Title: Trichohyalin-plectin-homology domain-containing protein (TCDM_08680), Trypanosoma cruzi [V5BBN8]

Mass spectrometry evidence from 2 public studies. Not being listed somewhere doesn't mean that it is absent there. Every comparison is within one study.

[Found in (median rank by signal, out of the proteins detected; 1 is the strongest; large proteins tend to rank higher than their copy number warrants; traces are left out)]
- cultured cells — no. 1200 of 3400 (2 studies, 860 to 1500)
- cultured cells (Trypanosoma cruzi with Rattus norvegicus) — no. 1200 of 3100 (1 study)

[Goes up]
- Trypanosoma cruzi Sylvio X10 metacyclic trypomastigotes purified from culture vs Trypanosoma cruzi Sylvio X10 epimastigotes from axenic culture; metacyclic trypomastigotes vs epimastigotes: 2.5× (n=4)
- Trypanosoma cruzi Sylvio X10 cell culture-derived trypomastigotes from infected H9-C2 cardiomyocyte cultures vs Trypanosoma cruzi Sylvio X10 epimastigotes from axenic culture; cell-derived trypomastigotes vs epimastigotes: 1.5× (n=4)